**Prolyl 4-hydroxylase subunit alpha-2 (phy-2) in Caenorhabditis elegans**

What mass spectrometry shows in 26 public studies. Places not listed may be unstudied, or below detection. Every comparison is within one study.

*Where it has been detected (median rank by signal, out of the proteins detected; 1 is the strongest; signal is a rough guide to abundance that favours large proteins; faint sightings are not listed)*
young adult — no. 490 of 4900 (3 studies, 320 to 670)
L4 larva — no. 560 of 3800 (2 studies, 500 to 620)
larva — no. 760 of 3300 (1 study)
adult worm — no. 680 of 2100 (1 study)
whole worm — no. 570 of 1400 (1 study)
whole animal — no. 1100 of 4700 (4 studies, 650 to 1500)
whole organism — no. 1300 of 4500 (5 studies, 710 to 1900)
whole body — no. 1500 of 5200 (6 studies, 740 to 2800)
dauer larva — no. 1300 of 3100 (1 study)
gravid adult — no. 1400 of 3400 (1 study)

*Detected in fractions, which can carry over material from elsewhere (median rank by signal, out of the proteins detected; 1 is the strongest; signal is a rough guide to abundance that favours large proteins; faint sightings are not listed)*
L4 larva, mitochondria — no. 310 of 5900 (1 study)
whole animal, polysomes — no. 750 of 2900 (1 study)
whole animal, insoluble fraction — no. 1100 of 3900 (1 study)

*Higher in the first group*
whole daf-2(e1370) mutant Caenorhabditis elegans larvae; L3 larvae (exiting dauer) vs dauer larvae: 2.9-fold (n=3)
insoluble fraction of lysate from non-synchronized hsp-17 deletion Caenorhabditis elegans heated at 37 °C; added Sip1 vs no added chaperone: 2.5-fold (n=4)
whole adult Caenorhabditis elegans worms fed E. coli HT115; ncl-1 RNAi vs control RNAi at adult day 12: 1.9-fold (n=5)
young adult Caenorhabditis elegans worms; vhl-1(ok161) mutant vs wild type: 4.7-fold (n=3)

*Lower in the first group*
single whole adult Caenorhabditis elegans worms; adult day 10 vs adult day 1: 1.7-fold (n=10)
soluble fraction of lysate from non-synchronized hsp-17 deletion Caenorhabditis elegans heated at 37 °C; added Sip1 vs no added chaperone: 1.7-fold (n=4)
whole adult C. elegans worms; day 5 vs day 1 of adulthood, wild type: 2.7-fold (n=4)
whole adult C. elegans worms; day 15 vs day 1 of adulthood, wild type: 2.9-fold (n=4)
whole 4-day-old adult Caenorhabditis elegans EG1285 unc-47p::GFP GABAergic reporter worms; 200 µg/mL silica nanoparticles vs water mock control: 4.3-fold (n=6)
1-day-old adult Caenorhabditis elegans wild-type worms; cisplatin (300 ug/ml, 6 h) vs untreated: 1.5-fold (n=4)
1-day-old adult Caenorhabditis elegans sek-1 mutant worms; cisplatin (300 ug/ml, 6 h) vs untreated, in sek-1 mutants: 1.6-fold (n=4)

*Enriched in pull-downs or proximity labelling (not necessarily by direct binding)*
streptavidin pull-downs from whole-worm lysates of Caenorhabditis elegans; SUTU-7::TurboID pull-down vs rab-3 promoter TurboID control pull-down: 8.3-fold (n=3)